== Necap1 Adaptin ear-binding coat-associated protein 1, Mus musculus ==

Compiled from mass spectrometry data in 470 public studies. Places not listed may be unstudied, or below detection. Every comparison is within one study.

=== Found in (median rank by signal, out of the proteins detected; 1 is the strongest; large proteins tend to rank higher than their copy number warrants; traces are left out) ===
- dentate gyrus [rank 250 of 3800 (2 studies, 220 to 290)]
- midbrain [rank 320 of 5100 (1 study)]
- primary neurons [rank 530 of 9200 (1 study)]
- cultured hippocampal neurons [rank 440 of 4400 (1 study)]
- hypothalamus [rank 460 of 3900 (9 studies, middle half 390 to 560)]
- brainstem [rank 520 of 5000 (2 studies, 390 to 650)]
- peripheral nerve [rank 430 of 2900 (1 study)]
- striatum [rank 550 of 4700 (11 studies, middle half 410 to 620)]
- hippocampus [rank 530 of 4100 (46 studies, middle half 320 to 690)]
- frontal cortex [rank 560 of 4200 (3 studies, 310 to 660)]
- corpus callosum [rank 650 of 5100 (2 studies, 610 to 690)]
- brain [rank 610 of 4400 (46 studies, middle half 440 to 850)]
- spinal cord [rank 540 of 3300 (5 studies, 400 to 710)]
- cerebral cortex [rank 700 of 4500 (15 studies, middle half 530 to 920)]
- ventral tegmental area [rank 600 of 3200 (1 study)]
- olfactory bulb [rank 660 of 3600 (3 studies, 650 to 1100)]
- thalamus [rank 780 of 5200 (2 studies, 660 to 900)]
- cortex [rank 670 of 3400 (4 studies, 330 to 930)]
- hippocampal CA pyramidal cell layer [rank 740 of 3800 (1 study)]
- CGR8 cells [rank 980 of 6000 (1 study)]
- hippocampal neurons [rank 1100 of 7300 (2 studies, 690 to 1500)]
- forebrain [rank 890 of 4700 (2 studies, 460 to 1300)]
- pancreas [rank 1100 of 7400 (2 studies, 860 to 1400)]
- dentate gyrus granule cell layer [rank 820 of 3700 (1 study)]
- forebrain excitatory neurons [rank 930 of 4700 (1 study)]
- neural retina [rank 1100 of 6200 (2 studies, 740 to 1400)]
- cerebellum [rank 830 of 3600 (11 studies, middle half 660 to 880)]
- nucleus accumbens [rank 580 of 1700 (4 studies, 290 to 630)]
- prefrontal cortex [rank 1100 of 5600 (4 studies, 600 to 1600)]
- N9 microglia [rank 1200 of 6300 (1 study)]
- mixed forebrain culture [rank 860 of 3300 (1 study)]
- medial forebrain bundle [rank 570 of 1500 (1 study)]
- lung adenocarcinoma cells [rank 1100 of 5500 (1 study)]
- calvarial osteoblasts [rank 1100 of 4800 (1 study)]
- retina [rank 1100 of 4400 (13 studies, middle half 790 to 1200)]
- caudate putamen [rank 620 of 1500 (1 study)]
- ventral mesencephalon [rank 640 of 1500 (1 study)]
- motor cortex [rank 760 of 2100 (1 study)]
- J774A.1 cells [rank 1300 of 5900 (1 study)]
- tenocytes [rank 1400 of 6200 (1 study)]
- nucleus pulposus [rank 1200 of 4300 (1 study)]
- sciatic nerve [rank 1400 of 6400 (5 studies, 530 to 1700)]
- blastocyst [rank 1200 of 4400 (3 studies, 1100 to 1900)]
- medial prefrontal cortex [rank 930 of 2400 (1 study)]
- brain endothelial cells [rank 1800 of 7200 (1 study)]
- Neuro-2a cells [rank 1800 of 6900 (3 studies, 1100 to 2500)]
- pancreatic islets [rank 1800 of 7200 (4 studies, 1200 to 4900)]
- BMA3.1A7 cells [rank 1600 of 5500 (1 study)]
- RAW264.7 cells [rank 1600 of 5300 (3 studies, 1400 to 3100)]
- late 1-cell embryo [rank 1600 of 5200 (2 studies, 1500 to 1700)]
- NSC-34 cells [rank 1800 of 6300 (1 study)]
- embryonic cerebral cortex [rank 1800 of 6200 (2 studies, 1400 to 2100)]
- cancer-associated fibroblasts [rank 1700 of 5500 (1 study)]
- muscle [rank 1300 of 3500 (1 study)]
- cardiac outflow tract [rank 1800 of 6200 (1 study)]
- muscle stem cells [rank 1900 of 6900 (1 study)]
- immortalized bone marrow-derived macrophages [rank 1500 of 3900 (4 studies, 900 to 2800)]
- pluripotent stem cells [rank 2000 of 7000 (1 study)]
- MII oocytes [rank 1800 of 5200 (2 studies, 1600 to 1900)]
- dorsal root ganglion [rank 2200 of 7900 (3 studies, 1500 to 2900)]
- mast cells [rank 2000 of 6600 (1 study)]
- small intestine [rank 2000 of 6900 (1 study)]
- bone marrow-derived macrophages [rank 2000 of 6200 (8 studies, middle half 1800 to 2900)]
- morula [rank 1700 of 4300 (2 studies, 1500 to 1800)]
- cortical neurons [rank 1800 of 5200 (8 studies, middle half 1100 to 2400)]
- late 2-cell embryo [rank 1900 of 5200 (2 studies, 1800 to 1900)]
- neuroblastoma tumor [rank 2400 of 8200 (2 studies, 2000 to 2700)]
- ovary [rank 2300 of 7900 (1 study)]
- primary hepatocytes [rank 1900 of 4900 (2 studies, 1400 to 2300)]
- Purkinje cells [rank 1400 of 2600 (1 study)]
- astrocytes [rank 2100 of 6200 (1 study)]
- inhibitory forebrain neurons [rank 1700 of 3800 (1 study)]
- spermatocytes [rank 2300 of 7000 (1 study)]
- hepatocytes [rank 2000 of 5300 (4 studies, 1400 to 4400)]
- mini-oocytes [rank 2200 of 6000 (1 study)]
- Hepa 1-6 cells [rank 2200 of 6100 (2 studies, 970 to 3500)]
- circle of Willis [rank 1800 of 4000 (1 study)]
- podocytes [rank 2500 of 7400 (1 study)]
- macrophages [rank 2200 of 5500 (2 studies, 2000 to 2300)]
- cultured microglia [rank 2500 of 7000 (1 study)]
- adipose tissue [rank 2400 of 6500 (1 study)]
- round spermatids [rank 2400 of 6100 (2 studies, 1300 to 3500)]
- liver [rank 2200 of 5400 (58 studies, middle half 1900 to 2700)]
- spinal cord neural stem cells [rank 2300 of 5400 (1 study)]
- cortico-hippocampal neurons [rank 1900 of 3800 (1 study)]
- hepatoma cells [rank 2900 of 8600 (1 study)]
- embryonic stem cells [rank 2200 of 5100 (22 studies, middle half 1500 to 2600)]
- embryonic fibroblasts [rank 2500 of 6500 (17 studies, middle half 2000 to 3200)]
- intestine [rank 2800 of 7800 (2 studies, 2400 to 3200)]
- pancreatic cancer cells [rank 2700 of 7100 (1 study)]
- GT1-7 cells [rank 2000 of 3700 (1 study)]
- mammary tumor cells [rank 1700 of 2700 (1 study)]
- gonadal adipose tissue [rank 2600 of 6400 (1 study)]
- BV-2 cells [rank 2800 of 7100 (2 studies, 1800 to 3800)]
- oocytes [rank 2000 of 3700 (3 studies, 1000 to 2200)]
- Pfa1 cells [rank 2100 of 4100 (1 study)]
- hippocampal graft (Homo sapiens with Mus musculus) [rank 2900 of 7600 (1 study)]
- NIH-3T3 cells [rank 2700 of 6200 (4 studies, 2100 to 3900)]
- large intestine [rank 2900 of 7300 (1 study)]
- skeletal muscle [rank 2800 of 6500 (3 studies, 2200 to 4200)]
- cortical cultures (Mus musculus with Human alphaherpesvirus 1) [rank 2200 of 4100 (1 study)]
- B16 cells [rank 2600 of 5600 (1 study)]
- IMG microglial cells [rank 3000 of 7700 (2 studies, 2800 to 3300)]
- embryo [rank 2500 of 5400 (2 studies, 1400 to 3700)]
- Paneth cells (Mus musculus with Salmonella enterica) [rank 2400 of 4600 (1 study)]
- reticulocytes [rank 1800 of 2700 (1 study)]
- spermatogonia [rank 3000 of 7300 (1 study)]
- subcutaneous white adipose tissue [rank 2700 of 6100 (3 studies, 2200 to 4000)]
- lens [rank 1900 of 3100 (2 studies, 1900 to 2000)]
- colon [rank 3200 of 8200 (4 studies, 2700 to 4900)]
- full-grown oocytes [rank 2000 of 3200 (2 studies, 1400 to 2600)]
- fibroblasts [rank 3100 of 7900 (1 study)]
- cortical astrocytes [rank 2900 of 6500 (1 study)]
- pericytes [rank 2500 of 5000 (1 study)]
- lung [rank 3100 of 7400 (8 studies, middle half 2700 to 3600)]
- spinal cord macrophages [rank 3300 of 8400 (1 study)]
- CLU177 cells [rank 2300 of 4100 (1 study)]
- granulosa cells [rank 2000 of 3200 (1 study)]
- cerebrospinal fluid [rank 1900 of 2800 (1 study)]
- C2C12 myotubes [rank 2700 of 5400 (2 studies, 1800 to 3500)]
- Paneth cells [rank 2500 of 4600 (1 study)]
- stomach [rank 3200 of 7700 (3 studies, 2700 to 3300)]
- C2C12 cells [rank 2900 of 6100 (2 studies, 2600 to 3200)]
- brown adipose tissue [rank 2900 of 6100 (3 studies, 2700 to 4400)]
- LM3 cells [rank 2800 of 5800 (1 study)]
- testis [rank 3300 of 7800 (4 studies, 2300 to 3600)]
- visceral adipose tissue [rank 3000 of 6300 (2 studies, 1400 to 4600)]
- kidney [rank 3100 of 6800 (9 studies, middle half 2600 to 3400)]
- cortical cultures [rank 2500 of 4200 (1 study)]
- embryo head [rank 3300 of 7400 (1 study)]
- bEnd.3 cells [rank 2800 of 5300 (2 studies, 2100 to 3500)]
- epididymal white adipose tissue [rank 3000 of 6200 (3 studies, 2700 to 3600)]
- pancreatic epithelial cells [rank 2900 of 5400 (1 study)]
- neocortex [rank 2800 of 5100 (1 study)]
- microglia [rank 3100 of 6100 (6 studies, 2600 to 4800)]
- Th17 cells [rank 3100 of 6000 (1 study)]
- lung tumor [rank 2800 of 5000 (2 studies, 2500 to 3200)]
- subcutaneous adipose tissue [rank 3200 of 6200 (2 studies, 1700 to 4700)]
- glomerulus [rank 3500 of 7200 (2 studies, 2800 to 4200)]
- B16-F10 cells [rank 3600 of 7400 (1 study)]
- immortalized macrophages [rank 2900 of 4900 (1 study)]
- heart [rank 2900 of 4800 (7 studies, 2300 to 3700)]
- primary myoblasts [rank 3200 of 6000 (1 study)]
- skin fibroblasts [rank 3100 of 5400 (1 study)]
- mIMCD3 cells [rank 3200 of 5400 (1 study)]
- posterior presomitic mesoderm [rank 3700 of 7400 (1 study)]
- cortical neurons (Mus musculus with West Nile virus) [rank 3000 of 4800 (1 study)]
- pancreatic cancer organoids [rank 3100 of 5100 (1 study)]
- E0771 cells [rank 3400 of 6000 (1 study)]
- glomeruli [rank 4400 of 9700 (1 study)]
- MEF cells [rank 3200 of 5100 (1 study)]
- anterior presomitic mesoderm [rank 3900 of 7500 (1 study)]
- gonadal white adipocytes [rank 3900 of 7600 (1 study)]
- somites [rank 3900 of 7500 (1 study)]
- LLC cells [rank 3400 of 5500 (1 study)]
- proximal colon [rank 3500 of 5900 (1 study)]
- colon epithelial cells [rank 3800 of 6800 (3 studies, 2800 to 4200)]
- left ventricle [rank 3300 of 5100 (2 studies, 3200 to 3300)]
- spinal cord stem cell cultures [rank 3200 of 4900 (1 study)]
- kidney tubules [rank 3600 of 6100 (2 studies, 3400 to 3800)]
- liver sinusoidal endothelial cells [rank 3800 of 6500 (1 study)]
- head [rank 3500 of 5800 (1 study)]
- gastruloids [rank 3300 of 5000 (1 study)]
- CD8+ T cells [rank 4100 of 7700 (4 studies, 3400 to 5200)]
- right ventricle [rank 3400 of 4900 (1 study)]
- paw skin [rank 4100 of 6900 (2 studies, 3600 to 4500)]
- MH22a cells [rank 3900 of 6300 (1 study)]
- peritoneal macrophages [rank 4100 of 6800 (1 study)]
- distal colon [rank 3800 of 6000 (1 study)]
- intestinal epithelial cells [rank 4300 of 7300 (1 study)]
- ML-1 cells [rank 4200 of 7100 (1 study)]
- forearm bone [rank 4100 of 6400 (1 study)]
- kidney glomerulus [rank 4900 of 8800 (1 study)]
- ileum [rank 4100 of 6100 (1 study)]
- γδT17 cells [rank 4100 of 6100 (1 study)]
- thoracic aorta [rank 4800 of 7900 (1 study)]
- lung fibroblasts [rank 4600 of 7100 (1 study)]
- spleen [rank 5200 of 8800 (2 studies, 4300 to 6200)]
- thymus [rank 5100 of 7900 (2 studies, 5100 to 5200)]
- T cells [rank 5100 of 7400 (1 study)]
- blood progenitor cells [rank 5800 of 8300 (1 study)]

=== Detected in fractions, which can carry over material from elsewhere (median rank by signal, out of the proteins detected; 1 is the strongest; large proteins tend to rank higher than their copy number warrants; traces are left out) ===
- brain, membranes [rank 260 of 3400 (3 studies, 260 to 1100)]
- hippocampus, P2 membrane fraction [rank 270 of 2900 (1 study)]
- cerebral cortex, synaptic fraction [rank 210 of 1700 (1 study)]
- hippocampus, cytosol [rank 470 of 7800 (1 study)]
- striatum, synaptosomes [rank 600 of 7800 (1 study)]
- cerebral cortex, cytosol [rank 670 of 8200 (1 study)]
- brain, synaptoneurosomes [rank 500 of 4300 (1 study)]
- inferior colliculus, synaptosome-enriched P2 fraction [rank 580 of 4700 (1 study)]
- striatum synaptosomes, synaptosomes [rank 440 of 2500 (1 study)]
- hippocampus, synaptosomes [rank 620 of 4800 (5 studies, 210 to 850)]
- cerebral cortex, synaptosomes [rank 760 of 6400 (2 studies, 560 to 970)]
- cortical neuron neurites, neurites [rank 670 of 4500 (1 study)]
- retina, membranes [rank 690 of 4200 (1 study)]
- brain, mitochondria [rank 600 of 3100 (1 study)]
- synaptosomes [rank 580 of 2300 (2 studies, 480 to 680)]
- hippocampus, FACS-sorted mossy fiber synaptosomes [rank 640 of 2400 (1 study)]
- cerebral cortex, synaptoneurosomes [rank 970 of 5500 (2 studies, 520 to 1400)]
- cortical neuron soma, soma [rank 1100 of 5800 (1 study)]
- frontal cortex, synaptosomes [rank 790 of 3000 (1 study)]
- brain, synaptic vesicles [rank 840 of 3100 (1 study)]
- brain and spinal cord, myelin [rank 1200 of 4400 (1 study)]
- small intestinal epithelial cells, cytosol [rank 1400 of 4900 (1 study)]
- bone marrow, cytoplasm [rank 2100 of 8000 (1 study)]

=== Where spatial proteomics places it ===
- cytoplasm [liver]

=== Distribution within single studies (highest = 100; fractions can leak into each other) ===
- brain 100, liver 35, kidney 23
- BV-2 cells 100, cultured microglia 51, microglia 19
- brain 100, liver 19, kidney 15
- brain 100, liver 17, kidney 11, lung 11, down to bone marrow 7
- dorsal spinal cord 100, sciatic nerve 29, dorsal root ganglion 27, paw skin 5
- fractions of neural stem cells: cytosol 100, whole 86, nucleus 36
- hippocampus 100, frontal cortex 83, olfactory bulb 70, striatum 59, down to cerebellum 48

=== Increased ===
- primary B cells from mouse lymph nodes | activated vs naive | 2.7× (n=3)
- brain of C57BL/6J mice | 4 weeks vs 1 week of age | 2.2× (n=9)
- immortalized adult-derived mouse microglial (IMG) cells | interleukin-4 (24 h) vs untreated, in wild type cells | 1.7× (n=3)
- immortalized bone-marrow-derived macrophages from mice | Pam3CSK4 (100 ng/mL, 6 h) vs untreated | 2× (n=3)
- immortalized bone-marrow-derived macrophages from mice | Pam3CSK4 priming then transfected lipid IVa vs untreated | 1.9× (n=3)
- cytoplasmic fraction of livers from 3-month-old C57BL/6 mice | hepatocyte-specific Atg7 knockout vs control | 1.6×
- cytoplasmic fraction of livers from 3-month-old C57BL/6 mice | hepatocyte Atg7 knockout with p62 S351A vs control | 1.7×
- mouse MBEC4 brain microvascular endothelial cells | low arginine vs normal arginine medium, both with DMSO | 1.5× (n=3)
- oocyte-like cells (mini-oocytes) induced in culture from mouse embryonic stem cells vs fully grown oocytes collected from ovaries of mice | 4F mini-oocytes (day 21) vs in vivo fully grown oocytes | 2.1× (n=3)
- oocyte-like cells (mini-oocytes) induced in culture from mouse embryonic stem cells vs fully grown oocytes collected from ovaries of mice | 8F mini-oocytes (day 21) vs in vivo fully grown oocytes | 1.7× (n=3)
- MutuDC dendritic cell line from mouse | CpG vs mock | 1.9× (n=3)
- neocortex lysate of CD-1 mice | E15.5 vs E14 | 1.5× (n=3)
- neocortex lysate of CD-1 mice | P0 vs E17 | 1.6× (n=3)
- mouse NIH-3T3 fibroblasts | valinomycin vs vehicle | 1.6× (n=3)
- right ventricle of adult mice | chronic hypoxia vs standard chow diet (normoxia) | 1.8× (n=4)
- sciatic nerve of C57BL/6J mice | 14-week-old vs 4-week-old females | 1.5× (n=3)

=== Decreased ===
- EpCAM+ colonic epithelial cells sorted from distal colon of C57BL/6 mice | wild-type C. rodentium-attached cells (6 dpi) vs uninfected | 1.4× (n=3)
- EpCAM+ colonic epithelial cells sorted from distal colon of C57BL/6 mice | CRM12 C. rodentium-attached cells (6 dpi) vs uninfected | 1.6× (n=3)
- cultured primary cortical neurons from mouse embryos (DIV7) | glutamate (240 min) vs untreated | 1.5× (n=3)
- in vitro activated cytotoxic T lymphocytes from mouse, maintained in IL-2 | Usp30 knockout vs wild type, IL-2 maintained | 1.6× (n=4)
- mouse embryonic fibroblasts and early iPSC colonies during reprogramming with Yamanaka factors | CYLD-deficient vs wild-type, day 3 of reprogramming | 2.6× (n=3)
- mouse embryonic fibroblasts and early iPSC colonies during reprogramming with Yamanaka factors | CYLD-deficient vs wild-type, day 4 of reprogramming | 4.1× (n=3)
- immortalized mouse embryonic fibroblasts | Lonp1 siRNA knockdown (48 h) vs non-targeting siRNA | quantified only in control (n=3)
- mouse embryonic stem cells (E14TG2a) differentiated towards epiblast-like cells | 48 h of epiblast-like cell induction vs untreated | 1.5× (n=4)
- mouse embryonic stem cells (E14TG2a) differentiated towards epiblast-like cells | 72 h of epiblast-like cell induction vs untreated | 2× (n=4)
- mouse E14 embryonic stem cells | mTOR inhibitor (48 h) vs untreated | 1.8× (n=3)
- epiblast-like cells differentiated for 48 h from mouse J1 embryonic stem cells vs naive mouse J1 embryonic stem cells cultured in 2i/LIF | epiblast-like cells (48 h differentiation) vs naive embryonic stem cells, both wild type | 1.6× (n=3)
- mouse embryonic stem cell-derived gastruloids | 48 h vs 0 h | 1.9× (n=3)
- mouse embryonic stem cell-derived gastruloids | 72 h vs 0 h | 2.2× (n=3)
- mouse embryonic stem cell-derived gastruloids | 96 h vs 0 h | 2× (n=3)
- mouse embryonic stem cell-derived gastruloids | 120 h vs 0 h | 1.8× (n=3)
- NP-40 soluble fraction of left ventricles of 14-17 week old mice | Rbm20 R636Q knock-in vs wild type | 1.4× (n=6)
- kidney of adult male C57Bl6 mice | 30% caloric restriction vs ad libitum feeding, both with vehicle | quantified only in ad libitum (n=5)
- oocytes isolated from mouse ovaries | postnatal day 5 vs day 2 | 1.8× (n=6)
- cultured NG2-positive pericytes from mouse skin | siRNA knockdown vs negative control siRNA | 2.2× (n=3)
- sorted male germ cells from mouse testis | zygotene vs leptotene spermatocytes | 1.5× (n=3)

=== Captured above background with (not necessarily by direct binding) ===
- anti-AP-2 alpha and control IgG immunoprecipitates from cerebellum of 8-week-old wild-type mice | AP-2 alpha immunoprecipitation vs control IgG immunoprecipitation | quantified only in AP-2 alpha IP (n=4)
- streptavidin pull-downs from L3-L5 dorsal root ganglia of adult mice fed biotin water | Advillin-Cre TurboID vs Cre-negative control, both given biotin water | quantified only in TurboID neurons (n=8)
- streptavidin pull-downs of TurboID-biotinylated proteins from hippocampus-cortex of adult C57BL/6J mice expressing TurboID in neurons after 5 days of biotin in drinking water | BIN1 isoform 1-TurboID vs cytosolic TurboID proximity labeling | 2.8× (n=9)
- streptavidin pull-downs from medial forebrain bundle of adult mice with APEX2 expressed in dopaminergic neurons | APEX2 labeling vs APEX2-negative control | quantified only in MFB APEX2 (n=4)
- streptavidin pull-downs from ventral midbrain of adult mice with APEX2 expressed in dopaminergic neurons | APEX2 labeling vs APEX2-negative control | quantified only in VM APEX2 (n=4)

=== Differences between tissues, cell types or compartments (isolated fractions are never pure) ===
- Mus musculus | brain capillary fraction vs whole brain lysate | 3.8× lower (n=4)
- Mus musculus | isolated brain endothelial cells vs full brain tissue | 17× lower (n=4)
- Mus musculus | cerebellum vs frontal cortex | 1.7× lower (n=8)
- Mus musculus | GFP-positive interneurons vs GFP-negative cells, both sham | quantified only in GFP+ sham (n=6)
- Mus musculus | dorsal spinal cord vs dorsal root ganglia | 3.8× higher (n=6)
- FACS-sorted cells from mouse embryonic stem cell-derived gastruloids | BFP-positive vs reporter-negative cells | 1.7× higher (n=3)
- Mus musculus | kidney vs brain | 4.4× lower (n=2)
- Mus musculus | kidney vs brain | 6.6× lower (n=2)
- Mus musculus nuclear extract | kidney vs liver, ZT4 | 2× higher (n=3)
- Mus musculus nuclear extract | kidney vs liver, ZT10 | 2.9× lower (n=3)
- Mus musculus | liver vs brain | 2.9× lower (n=2)
- Mus musculus | liver vs brain | 5.3× lower (n=2)
- mouse neural stem cells | nucleus vs whole cell input | 2.3× lower (n=4)
- mouse neural stem cells | nucleus vs cytosol | 2.6× lower (n=4)

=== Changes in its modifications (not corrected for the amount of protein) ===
- S34 phosphorylation (Q9CR95): cortex of 4-6 week-old mice | TrkC D240A;D242A knock-in vs wild type | 1.4× lower (n=4)
- T211 phosphorylation (Q9CR95): ULK1/ULK2 double knockout mouse embryonic fibroblasts | HBSS starvation (1 h) vs fed DMEM, in ULK1-re-expressing cells | 1.6× higher (n=5)
- T211 phosphorylation (Q9CR95): liver of mice | long-acting glucagon analogue vs vehicle, chow diet | 2.1× lower (n=4)
- T211 phosphorylation (Q9CR95): mouse NMuMG mammary epithelial cells stably expressing the indicated construct | Fgfr2 lacking exon 18 overexpression vs GFP | 1.7× higher (n=4)
- T211 phosphorylation (Q9CR95): mouse NMuMG mammary epithelial cells stably expressing the indicated construct | Fgfr2 lacking exon 18 fused to Bicc1 vs full-length Fgfr2 fused to Bicc1 | 1.7× higher (n=3)